== APZ42_030571 – Peptide-methionine (R)-S-oxide reductase, Daphnia magna ==

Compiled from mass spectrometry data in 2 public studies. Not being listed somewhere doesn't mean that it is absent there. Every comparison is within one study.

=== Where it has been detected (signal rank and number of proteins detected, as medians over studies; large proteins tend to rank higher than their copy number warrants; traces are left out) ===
- gut | rank 1200 of 5000 (1 study)
- whole body | rank 1200 of 4400 (1 study)
- whole organism | rank 1300 of 2300 (1 study)